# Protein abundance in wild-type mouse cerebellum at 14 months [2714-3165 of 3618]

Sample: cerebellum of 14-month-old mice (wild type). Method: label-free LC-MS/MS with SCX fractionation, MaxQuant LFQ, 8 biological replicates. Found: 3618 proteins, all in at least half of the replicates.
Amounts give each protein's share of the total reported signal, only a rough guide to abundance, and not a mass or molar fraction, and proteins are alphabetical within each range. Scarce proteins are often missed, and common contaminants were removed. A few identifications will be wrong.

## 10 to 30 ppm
ATP-binding cassette sub-family A member 2 (Abca2); ABC-type oligopeptide transporter ABCB9 (Abcb9); ATP-binding cassette sub-family D member 3 (Abcd3); Palmitoyl-protein thioesterase ABHD10, mitochondrial (Abhd10); sn-1-specific diacylglycerol lipase ABHD11 (Abhd11); Tyrosine-protein kinase ABL2 (Abl2); Peroxisomal acyl-coenzyme A oxidase 1 (Acox1); Double-stranded RNA-specific adenosine deaminase (Adar); Activity-dependent neuroprotector homeobox protein (Adnp); Actin filament-associated protein 1-like 2 (Afap1l2); AFG1-like ATPase (Afg1l); Aftiphilin (Aftph); Arf-GAP with GTPase, ANK repeat and PH domain-containing protein 2 (Agap2); Alkyldihydroxyacetonephosphate synthase, peroxisomal (Agps); Apoptosis-inducing factor 3 (Aifm3); Proline-rich AKT1 substrate 1 (Akt1s1); Aldehyde dehydrogenase family 3 member B1 (Aldh3b1); Aminomethyltransferase, mitochondrial (Amt).
Aminopeptidase N (Anpep); AP-3 complex subunit mu-1 (Ap3m1); AP-3 complex subunit sigma-1 (Ap3s1); AP-3 complex subunit sigma-2 (Ap3s2); Amyloid-beta A4 precursor protein-binding family A member 1 (Apba1); Apolipoprotein C-I (Apoc1); ADP-ribosylation factor GTPase-activating protein 3 (Arfgap3); Rho guanine nucleotide exchange factor 11 (Arhgef11); Rho guanine nucleotide exchange factor 2 (Arhgef2); AT-rich interactive domain-containing protein 1A (Arid1a); Armadillo repeat-containing protein 10 (Armc10); Arylsulfatase B (Arsb); Splicing regulator ARVCF (Arvcf); Arsenite methyltransferase (As3mt); Set1/Ash2 histone methyltransferase complex subunit ASH2 (Ash2l); Tether containing UBX domain for GLUT4 (Aspscr1); Autophagy-related protein 2 homolog B (Atg2b); Atlastin-3 (Atl3).
Calcium-transporting ATPase type 2C member 1 (Atp2c1); ATP synthase F(1) complex subunit epsilon, mitochondrial (Atp5f1e); V-type proton ATPase subunit S1 (Atp6ap1); Renin receptor (Atp6ap2); Late secretory pathway protein AVL9 homolog (Avl9); BRISC and BRCA1-A complex member 2 (Babam2); BPTF-associated chromatin complex component 1 (Bacc1); BAG family molecular chaperone regulator 1 (Bag1); Tyrosine-protein kinase BAZ1B (Baz1b); Pre-mRNA-splicing factor SPF27 (Bcas2); Branched-chain-amino-acid aminotransferase, mitochondrial (Bcat2); 2-oxoisovalerate dehydrogenase subunit beta, mitochondrial (Bckdhb); Bcl-2-like protein 13 (Bcl2l13); B-cell CLL/lymphoma 7 protein family member A (Bcl7a); Mitochondrial chaperone BCS1 (Bcs1l); Lys-63-specific deubiquitinase BRCC36 (Brcc3); Protein BRICK1 (Brk1); BTB/POZ domain-containing protein 8 (Btbd8).
Complement C1q tumor necrosis factor-related protein 4 (C1qtnf4); Phospholipid transfer protein C2CD2L (C2cd2l); Carbonic anhydrase 14 (Ca14); Carbonic anhydrase 7 (Ca7); Voltage-dependent T-type calcium channel subunit alpha-1G (Cacna1g); Multifunctional protein CAD (Cad); Calcium-binding and coiled-coil domain-containing protein 1 (Calcoco1); Calcium/calmodulin-dependent protein kinase type 1 (Camk1); Calmodulin-regulated spectrin-associated protein 2 (Camsap2); Macrophage-capping protein (Capg); F-actin-uncapping protein LRRC16A (Carmil1); Calsequestrin-2 (Casq2); Caveolae-associated protein 2 (Cavin2); Cerebellin-3 (Cbln3); Coiled-coil and C2 domain-containing protein 1A (Cc2d1a); Coiled-coil domain-containing protein 124 (Ccdc124); Coiled-coil domain-containing protein 22 (Ccdc22); Coiled-coil domain-containing protein 6 (Ccdc6).
Coiled-coil domain-containing protein 93 (Ccdc93); Cytidine deaminase (Cda); Anaphase-promoting complex subunit CDC26 (Cdc26); CDP-diacylglycerol--inositol 3-phosphatidyltransferase (Cdipt); Cyclin-dependent kinase 16 (Cdk16); CUGBP Elav-like family member 4 (Celf4); Cilia- and flagella-associated protein 418 (Cfap418); Craniofacial development protein 1 (Cfdp1); Complement factor H (Cfh); Chromosome alignment-maintaining phosphoprotein 1 (Champ1); Charged multivesicular body protein 1a (Chmp1a); Charged multivesicular body protein 3 (Chmp3); Charged multivesicular body protein 6 (Chmp6); Calcineurin B homologous protein 1 (Chp1); Protein CLEC16A (Clec16a); Calsyntenin-1 (Clstn1); Clustered mitochondria protein homolog (Cluh); COX assembly mitochondrial protein homolog (Cmc1).
Cap-specific mRNA (nucleoside-2'-O-)-methyltransferase 1 (Cmtr1); CCR4-NOT transcription complex subunit 1 (Cnot1); CCR4-NOT transcription complex subunit 3 (Cnot3); Protein canopy homolog 3 (Cnpy3); Collagen, type VI, alpha 3 (Col6a3); COMM domain-containing protein 10 (Commd10); Coatomer subunit gamma-2 (Copg2); 2-methoxy-6-polyprenyl-1,4-benzoquinol methylase, mitochondrial (Coq5); Coronin-2A (Coro2a); Copine-1 (Cpne1); Copine-3 (Cpne3); Carnitine O-palmitoyltransferase 1, liver isoform (Cpt1a); Quinone oxidoreductase-like protein 1 (Cryzl1); Casein kinase I isoform gamma-3 (Csnk1g3); Cleavage stimulation factor subunit 2 tau variant (Cstf2t); RNA polymerase II subunit A C-terminal domain phosphatase (Ctdp1); Catenin delta-1 (Ctnnd1); CUE domain-containing protein 2 (Cuedc2).
Disheveled-associated activator of morphogenesis 1 (Daam1); Probable ATP-dependent RNA helicase DDX23 (Ddx23); Decreased expression in renal and prostate cancer protein (Derpc); Dihydroorotate dehydrogenase (quinone), mitochondrial (Dhodh); Dehydrogenase/reductase SDR family member 7 (Dhrs7); Dehydrogenase/reductase SDR family member 7B (Dhrs7b); Death-inducer obliterator 1 (Dido1); ATP synthase subunit s, mitochondrial (Dmac2l); DNA methyltransferase 1-associated protein 1 (Dmap1); Dystrophia myotonica WD repeat-containing protein (Dmwd); Dedicator of cytokinesis protein 4 (Dock4); Dedicator of cytokinesis protein 7 (Dock7); Dolichol-phosphate mannosyltransferase subunit 1 (Dpm1); Dipeptidyl peptidase 2 (Dpp7); Dr1-associated corepressor (Drap1); tRNA-dihydrouridine(47) synthase [NAD(P)(+)]-like (Dus3l); Double zinc ribbon and ankyrin repeat-containing protein 1 (Dzank1); Evolutionarily conserved signaling intermediate in Toll pathway, mitochondrial (Ecsit).
Selenocysteine-specific elongation factor (Eefsec); Protein EFR3 homolog A (Efr3a); EH domain-binding protein 1 (Ehbp1); Glutamyl aminopeptidase (Enpep); Band 4.1-like protein 4B (Epb41l4b); ERC protein 2 (Erc2); Endoplasmic reticulum metallopeptidase 1 (Ermp1); Extended synaptotagmin-2 (Esyt2); Exocyst complex component 6B (Exoc6b); 40-kDa huntingtin-associated protein (F8a1); Protein FAM162A (Fam162a); F-box/LRR-repeat protein 16 (Fbxl16); F-box only protein 22 (Fbxo22); Protein flightless-1 homolog (Flii); Formin-like protein 1 (Fmnl1); Formin-like protein 2 (Fmnl2); Forkhead box protein O3 (Foxo3); FSD1-like protein (Fsd1l).
FUN14 domain-containing protein 2 (Fundc2); GRB2-associated-binding protein 1 (Gab1); GTPase-activating protein and VPS9 domain-containing protein 1 (Gapvd1); H/ACA ribonucleoprotein complex subunit 1 (Gar1); 1,4-alpha-glucan-branching enzyme (Gbe1); Glutaryl-CoA dehydrogenase, mitochondrial (Gcdh); Stalled ribosome sensor GCN1 (Gcn1); Golgi to ER traffic protein 4 homolog (Get4); Geranylgeranyl pyrophosphate synthase (Ggps1); Glucose-induced degradation protein 8 homolog (Gid8); GDP-mannose 4,6 dehydratase (Gmds); Mannose-1-phosphate guanylyltransferase regulatory subunit alpha (Gmppa); Golgin subfamily A member 2 (Golga2); Golgin B1 (Golgb1); Glutamate receptor ionotropic, NMDA 1 (Grin1); G-rich sequence factor 1 (Grsf1); General transcription factor IIF subunit 1 (Gtf2f1); Guanylate cyclase soluble subunit beta-1 (Gucy1b1).
Intracellular hyaluronan-binding protein 4 (Habp4); Haloacid dehalogenase-like hydrolase domain-containing protein 3 (Hdhd3); HEAT repeat-containing protein 5B (Heatr5b); HIG1 domain family member 2A (Higd2a); Islet cell autoantigen 1 (Ica1); Intraflagellar transport protein 22 homolog (Ift22); Interleukin-6 receptor subunit beta (Il6st); Integrin-linked kinase-associated serine/threonine phosphatase 2C (Ilkap); Type II inositol 3,4-bisphosphate 4-phosphatase (Inpp4b); Ras GTPase-activating-like protein IQGAP1 (Iqgap1); IQ motif and SEC7 domain-containing protein 3 (Iqsec3); Immunity-related GTPase family M protein 1 (Irgm1); Isochorismatase domain-containing protein 1 (Isoc1); Inositol-3-phosphate synthase 1 (Isyna1); Integrin alpha-6 (Itga6); Integrin beta-5 (Itgb5); Integrin beta-8 (Itgb8); Inter-alpha-trypsin inhibitor heavy chain H1 (Itih1).
Integral membrane protein 2C (Itm2c); Intersectin-2 (Itsn2); Josephin-2 (Josd2); Potassium voltage-gated channel subfamily KQT member 2 (Kcnq2); BTB/POZ domain-containing protein KCTD8 (Kctd8); Kinesin-like protein (Kif13b); Kinesin heavy chain isoform 5A (Kif5a); KIF-binding protein (Kifbp); Kinesin light chain 4 (Klc4); Kinase non-catalytic C-lobe domain-containing protein 1 (Kndc1); Endoribonuclease LACTB2 (Lactb2); Laminin subunit alpha-2 (Lama2); La-related protein 7 (Larp7); Probable leucine--tRNA ligase, mitochondrial (Lars2); Leucine carboxyl methyltransferase 1 (Lcmt1); LIM domain and actin-binding protein 1 (Lima1); Protein lin-7 homolog B (Lin7b); Protein ERGIC-53 (Lman1).
Lysophospholipid acyltransferase LPCAT4 (Lpcat4); Protein LSM14 homolog B (Lsm14b); U6 snRNA-associated Sm-like protein LSm4 (Lsm4); U6 snRNA-associated Sm-like protein LSm8 (Lsm8); Putative RNA-binding protein Luc7-like 1 (Luc7l); Luc7-like protein 3 (Luc7l3); Melanoma-associated antigen D1 (Maged2); Microtubule-associated protein 1S (Map1s); Mitogen-activated protein kinase kinase kinase kinase 4 (Map4k4); Serine/threonine-protein kinase MARK1 (Mark1); Cell surface glycoprotein MUC18 (Mcam); Malonyl-CoA-acyl carrier protein transacylase, mitochondrial (Mcat); Magnesium-dependent phosphatase 1 (Mdp1); LRP chaperone MESD (Mesd); Monoglyceride lipase (Mgll); Melanoma inhibitory activity protein 2 (Mia2); [F-actin]-monooxygenase MICAL3 (Mical3); Calcium uptake protein 3, mitochondrial (Micu3).
Malectin (Mlec); Myelin-associated oligodendrocyte basic protein (Mobp); Large ribosomal subunit protein uL11m (Mrpl11); Large ribosomal subunit protein uL23m (Mrpl23); Small ribosomal subunit protein bS21m (Mrps21); Small ribosomal subunit protein mS23 (Mrps23); Small ribosomal subunit protein mS35 (Mrps35); Magnesium transporter MRS2 homolog, mitochondrial (Mrs2); Mitochondrial fission process protein 1 (Mtfp1); Phosphatidylinositol-3-phosphate phosphatase MTMR1 (Mtmr1); Phosphatidylinositol-3,5-bisphosphate 3-phosphatase MTMR2 (Mtmr2); Phosphatidylinositol-3,5-bisphosphate 3-phosphatase MTMR6 (Mtmr6); Phosphatidylinositol-3-phosphate phosphatase MTMR7 (Mtmr7); NADH-ubiquinone oxidoreductase chain 5 (Mtnd5); Exosome RNA helicase MTR4 (Mtrex); Metaxin (Mtx3); N-alpha-acetyltransferase 10 (Naa10); N-alpha-acetyltransferase 15, NatA auxiliary subunit (Naa15).
Alpha-N-acetylgalactosaminidase (Naga); Nuclear autoantigenic sperm protein (Nasp); NCK-interacting protein with SH3 domain (Nckipsd); Nuclear receptor coactivator 7 (Ncoa7); N-terminal EF-hand calcium-binding protein 2 (Necab2); Nectin-1 (Nectin1); Serine/threonine-protein kinase Nek7 (Nek7); Nuclear factor 1 X-type (Nfix); H/ACA ribonucleoprotein complex subunit 2 (Nhp2); Nucleolar and coiled-body phosphoprotein 1 (Nolc1); Nucleolar protein 58 (Nop58); Nitric oxide synthase-interacting protein (Nosip); Probable aminopeptidase NPEPL1 (Npepl1); Ribosyldihydronicotinamide dehydrogenase [quinone] (Nqo2); Glucocorticoid receptor (Nr3c1); Nardilysin (Nrdc); Cytosolic purine 5'-nucleotidase (Nt5c2); ADP-ribose pyrophosphatase, mitochondrial (Nudt9).
Protein numb homolog (Numb); Nuclear pore complex protein Nup155 (Nup155); Nuclear pore membrane glycoprotein 210 (Nup210); Nuclear pore complex protein Nup54 (Nup54); Nucleoporin p58/p45 (Nup58); Nuclear pore complex protein Nup93 (Nup93); Inositol polyphosphate 5-phosphatase OCRL (Ocrl); Opioid growth factor receptor (Ogfr); 5-oxoprolinase (Oplah); OTU domain-containing protein 7B (Otud7b); 3-oxoacyl-[acyl-carrier-protein] synthase, mitochondrial (Oxsm); Polyadenylate-binding protein (Pabpc4); Phosphofurin acidic cluster sorting protein 2 (Pacs2); 4'-phosphopantetheine phosphatase (Pank4); Bifunctional 3'-phosphoadenosine 5'-phosphosulfate synthase 1 (Papss1); PAX3- and PAX7-binding protein 1 (Paxbp1); 4a-hydroxytetrahydrobiopterin dehydratase (Pcbd2); Prenylcysteine oxidase 1-like (Pcyox1l).
PDZ and LIM domain protein 1 (Pdlim1); [Pyruvate dehydrogenase [acetyl-transferring]]-phosphatase 1, mitochondrial (Pdp1); Pyruvate dehydrogenase phosphatase regulatory subunit, mitochondrial (Pdpr); Peroxisomal targeting signal 1 receptor (Pex5); CDP-diacylglycerol--glycerol-3-phosphate 3-phosphatidyltransferase, mitochondrial (Pgs1); Lysine-specific demethylase PHF2 (Phf2); PH-interacting protein (Phip); Phosphorylase b kinase regulatory subunit beta (Phkb); Phosphorylase b kinase gamma catalytic chain, skeletal muscle/heart isoform (Phkg1); Phosphoethanolamine/phosphocholine phosphatase (Phospho1); Phosphatidylinositol 3-kinase catalytic subunit type 3 (Pik3c3); Phosphatidylinositol 3-kinase regulatory subunit alpha (Pik3r1); 1-phosphatidylinositol 3-phosphate 5-kinase (Pikfyve); 1-phosphatidylinositol 4,5-bisphosphate phosphodiesterase eta-2 (Plch2); PI-PLC X domain-containing protein 3 (Plcxd3); Perilipin-4 (Plin4); Pleiotropic regulator 1 (Plrg1); N-fatty-acyl-amino acid synthase/hydrolase PM20D1 (Pm20d1).
Mitochondrial-processing peptidase subunit alpha (Pmpca); Calcium-independent phospholipase A2-gamma (Pnpla8); DNA-directed RNA polymerase II subunit RPB2 (Polr2b); DNA-directed RNA polymerase II subunit RPB3 (Polr2c); DNA-directed RNA polymerases I, II, and III subunit RPABC3 (Polr2h); Serum paraoxonase/arylesterase 2 (Pon2); Amidophosphoribosyltransferase (Ppat); Ppfia1 protein (Ppfia1); E3 ubiquitin-protein ligase PPP1R11 (Ppp1r11); Protein phosphatase 1 regulatory subunit 12C (Ppp1r12c); Protein phosphatase 1 regulatory subunit 14B (Ppp1r14b); Protein phosphatase 2, regulatory subunit B', gamma (Ppp2r5c); Serine/threonine-protein phosphatase 4 regulatory subunit 2 (Ppp4r2); Serine/threonine-protein phosphatase 6 regulatory subunit 1 (Ppp6r1); Protein phosphatase PTC7 homolog (Pptc7); Papillary Renal Cell carcinoma (Translocation-associated) (Prcc); Protein kinase C delta type (Prkcd); Interferon-inducible double-stranded RNA-dependent protein kinase activator A (Prkra).
Major prion protein (Prnp); Proline dehydrogenase 1, mitochondrial (Prodh); U4/U6 small nuclear ribonucleoprotein Prp31 (Prpf31); Pre-mRNA-splicing factor 38B (Prpf38b); Proline-rich transmembrane protein 3 (Prrt3); Proteasome activator complex subunit 3 (Psme3); Phosphatidylglycerophosphatase and protein-tyrosine phosphatase 1 (Ptpmt1); Receptor-type tyrosine-protein phosphatase S (Ptprs); Pumilio homolog 1 (Pum1); Nicotinate-nucleotide pyrophosphorylase [carboxylating] (Qprt); Ras-related protein Rab-4B (Rab4b); Ras-related protein Rab-9A (Rab9a); Geranylgeranyl transferase type-2 subunit beta (Rabggtb); Guanine nucleotide exchange factor MSS4 (Rabif); Ras association (RalGDS/AF-6) and pleckstrin homology domains 1 (Raph1); Ras GTPase-activating protein 1 (Rasa1); RNA binding protein fox-1 homolog 2 (Rbfox2); RNA-binding protein 12 (Rbm12).
Pre-mRNA-splicing factor RBM22 (Rbm22); RNA-binding protein 4 (Rbm4); Retinol dehydrogenase 14 (Rdh14); RAB11-binding protein RELCH (Relch); RELT-like protein 2 (Rell2); Riboflavin kinase (Rfk); Mitochondrial Rho GTPase 2 (Rhot2); RING finger protein 11 (Rnf11); E3 ubiquitin-protein ligase RNF14 (Rnf14); Protein XRP2 (Rp2); RNA polymerase II-associated protein 3 (Rpap3); Regulation of nuclear pre-mRNA domain-containing protein 1A (Rprd1a); Regulation of nuclear pre-mRNA domain-containing protein 2 (Rprd2); Ras-related GTP-binding protein C (Rragc); Ribosomal L1 domain-containing protein 1 (Rsl1d1); Small COPII coat GTPase SAR1B (Sar1b); Sarcosine dehydrogenase, mitochondrial (Sardh); NAD(+) hydrolase SARM1 (Sarm1).
SAM and SH3 domain-containing protein 1 (Sash1); Secretory carrier-associated membrane protein 4 (Scamp4); Secretogranin-3 (Scg3); N-terminal kinase-like protein (Scyl1); Stromal cell-derived factor 2 (Sdf2); Epimerase family protein SDR39U1 (Sdr39u1); Protein transport protein Sec16A (Sec16a); Protein transport protein Sec23B (Sec23b); Semaphorin-7A (Sema7a); Septin-9 (Septin9); Leukocyte elastase inhibitor (Serpinb9); Sphingosine-1-phosphate lyase 1 (Sgpl1); SH2B adapter protein 1 (Sh2b1); Paired amphipathic helix protein Sin3a (Sin3a); Superkiller complex protein 2 (Skic2); Mitochondrial carnitine/acylcarnitine carrier protein (Slc25a20); Mitochondrial adenyl nucleotide antiporter SLC25A23 (Slc25a23); Mitochondrial outer membrane protein SLC25A46 (Slc25a46).
Long-chain fatty acid transport protein 4 (Slc27a4); Proton-coupled zinc antiporter SLC30A9, mitochondrial (Slc30a9); Sodium/hydrogen exchanger 7 (Slc9a7); SWI/SNF-related matrix-associated actin-dependent regulator of chromatin subfamily B member 1 (Smarcb1); Structural maintenance of chromosomes flexible hinge domain-containing protein 1 (Smchd1); Sorting nexin-17 (Snx17); Sperm-associated antigen 1 (Spag1); A-kinase anchor protein SPHKAP (Sphkap); Sprouty-related, EVH1 domain-containing protein 1 (Spred1); Protein sprouty homolog 3 (Spry3); Signal recognition particle 9 kDa protein (Srp9); SRSF protein kinase 2 (Srpk2); Translocon-associated protein subunit delta (Ssr4); Signal transducing adapter molecule 2 (Stam2); Signal transducer and activator of transcription 5B (Stat5b/Stat5a); Serine/threonine-protein kinase 38-like (Stk38l); Striatin-interacting proteins 2 (Strip2); Syntaxin-binding protein 6 (Stxbp6).
SURP and G-patch domain-containing protein 2 (Sugp2); Synaptic vesicle glycoprotein 2C (Sv2c); Synaptic vesicle 2-related protein (Svop); Nesprin-2 (Syne2); Synaptotagmin-3 (Syt3); Transforming acidic coiled-coil-containing protein 2 (Tacc2); TAF15 RNA polymerase II, TATA box binding protein (TBP)-associated factor (Taf15); Protein TANC1 (Tanc1); Serine/threonine-protein kinase TAO2 (Taok2); Threonine--tRNA ligase 2, cytoplasmic (Tars3); TBC1 domain family member 9B (Tbc1d9b); F-box-like/WD repeat-containing protein TBL1X (Tbl1x); Telomeric repeat-binding factor 2-interacting protein 1 (Terf2ip); Thrombospondin-1 (Thbs1); Protein THEM6 (Them6); Thiamine-triphosphatase (Thtpa); Rho guanine nucleotide exchange factor TIAM1 (Tiam1); Fructose-2,6-bisphosphatase TIGAR (Tigar).
Mitochondrial import inner membrane translocase subunit Tim10 B (Timm10b); Mitochondrial import inner membrane translocase subunit Tim29 (Timm29); Triokinase/FMN cyclase (Tkfc); Transducin-like enhancer protein 3 (Tle3); Transmembrane and coiled-coil domains protein 2 (Tmcc2); Protein TMED8 (Tmed8); Transmembrane emp24 domain-containing protein 9 (Tmed9); Transmembrane protein 266 (Tmem266); Transmembrane protein 43 (Tmem43); Thioredoxin-related transmembrane protein 4 (Tmx4); Trafficking protein particle complex subunit 9 (Trappc9); E3 ubiquitin-protein ligase TRIM32 (Trim32); Tripartite motif-containing protein 67 (Trim67); Telomerase RNA component interacting RNase (Trir); Tsc22 domain family, member 4 (Tsc22d4); Tubby protein (Tub); Tubulin gamma-1 chain (Tubg1/Tubg2); Tumor suppressor candidate 2 (Tusc2).
Ubiquitin-associated and SH3 domain-containing protein B (Ubash3b); Ubiquitin-protein ligase E3C (Ube3c); Ubiquitin conjugation factor E4 B (Ube4b); Ubiquitin-like protein 3 (Ubl3); Ubiquitin-like domain-containing CTD phosphatase 1 (Ublcp1); UBX domain-containing protein 1 (Ubxn1); Uridine-cytidine kinase 1 (Uck1); Upstream stimulatory factor 2 (Usf2); Ubiquitin carboxyl-terminal hydrolase 39 (Usp39); Ubiquitin carboxyl-terminal hydrolase 47 (Usp47); Vesicle-associated membrane protein 7 (Vamp7); Vesicle-associated membrane protein 8 (Vamp8); Vascular cell adhesion protein 1 (Vcam1); Neurosecretory protein VGF (Vgf); Spermatogenesis-defective protein 39 homolog (Vipas39); Vacuolar protein sorting-associated protein 16 homolog (Vps16); Vacuolar protein sorting-associated protein 33A (Vps33a); Vacuolar protein sorting-associated protein 33B (Vps33b).
Vacuolar protein-sorting-associated protein 36 (Vps36); Vacuolar protein sorting-associated protein 53 homolog (Vps53); von Willebrand factor A domain-containing protein 1 (Vwa1); WASH complex subunit 4 (Washc4); Methylosome protein WDR77 (Wdr77); WAS/WASL-interacting protein family member 3 (Wipf3); Pre-mRNA-splicing regulator WTAP (Wtap); XK-related protein 7 (Xkr7); 5'-3' exoribonuclease 2 (Xrn2); Y-box-binding protein 3 (Ybx3); Synaptobrevin homolog YKT6 (Ykt6); YTH domain-containing family protein 2 (Ythdf2); Zinc finger CCCH domain-containing protein 11A (Zc3h11a); Palmitoyltransferase ZDHHC5 (Zdhhc5); Zinc finger FYVE domain-containing protein (Zfyve9); CAAX prenyl protease 1 homolog (Zmpste24); Zinc finger protein 385A (Znf385a); Zinc finger protein 638 (Znf638).
NFX1-type zinc finger-containing protein 1 (Znfx1); Zinc finger Ran-binding domain-containing protein 2 (Zranb2).